Caenorhabditis elegans ced-2, Cell death abnormality protein 2

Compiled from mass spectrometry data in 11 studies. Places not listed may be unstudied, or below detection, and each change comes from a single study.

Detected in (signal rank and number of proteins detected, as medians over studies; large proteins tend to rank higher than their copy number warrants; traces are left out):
- embryo [#1300 of 1900 (1 study)]
- young adult [#3100 of 5400 (1 study)]
- whole animal [#3100 of 5000 (3 studies, 2400 to 3600)]
- whole organism [#3200 of 4800 (2 studies, 3000 to 3300)]
- L4 larva [#3700 of 6000 (1 study)]
- whole body [#3700 of 5800 (2 studies, 3100 to 4200)]

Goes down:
- day 6 vs day 0, wild type [insoluble protein aggregates from Caenorhabditis elegans]: quantified only in wt D0 (n=3)

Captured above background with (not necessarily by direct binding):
- DAF-16::TurboID pull-down vs control line pull-down, wild-type background [streptavidin pull-downs of biotinylated proteins from whole Caenorhabditis elegans animals]: 120x (n=3)
- DAF-16::TurboID pull-down in daf-2(e1370) vs control line pull-down [streptavidin pull-downs of biotinylated proteins from whole Caenorhabditis elegans animals]: 170x (n=3)